CCDC183, Coiled-coil domain-containing protein 183, Homo sapiens

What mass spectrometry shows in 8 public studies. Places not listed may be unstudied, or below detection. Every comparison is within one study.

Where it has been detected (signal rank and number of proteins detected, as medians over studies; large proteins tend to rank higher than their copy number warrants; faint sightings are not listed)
vertebra; no. 370 of 5700 (1 study)
skull; no. 630 of 5100 (1 study)
pelvis; no. 1200 of 5400 (1 study)
sperm; no. 1600 of 5000 (5 studies, 820 to 2300)
pelvis bone marrow; no. 2600 of 5500 (1 study)

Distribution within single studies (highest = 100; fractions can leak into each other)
vertebra 100, skull 60, pelvis 45

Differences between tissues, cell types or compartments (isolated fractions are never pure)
Homo sapiens iPSC-derived cortical neurons | neurites vs somata, wild-type ZNF804A | 5-fold lower (n=5)

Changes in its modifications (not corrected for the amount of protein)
S211 and/or T218 phosphorylation (Q5T5S1): human RPE1 epithelial cells | DYRK1B-SFB overexpression (doxycycline, 36 h) vs DYRK1B control line | 1.5-fold higher (n=2)